## AK6 (Adenylate kinase isoenzyme 6) in Danio rerio [Q6IQD6]

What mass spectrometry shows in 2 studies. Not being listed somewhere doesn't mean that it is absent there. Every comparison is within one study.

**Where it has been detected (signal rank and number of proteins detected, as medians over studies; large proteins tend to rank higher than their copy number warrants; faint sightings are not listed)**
  PAC2 cells — rank 2700 of 6400 (1 study)
  embryo — rank 4100 of 7700 (1 study)

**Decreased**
  day 14 (stationary phase) vs day 8 (exponential phase) — zebrafish PAC2 embryonic cell line cultured cells — 1.8× (n=4)
  day 28 (late stationary phase) vs day 4 (early exponential phase) — zebrafish PAC2 embryonic cell line cultured cells — 2.9× (n=3)
  day 18 (early stationary phase) vs day 7 (mid-exponential phase) — zebrafish PAC2 embryonic cell line cultured cells — 3.3× (n=3)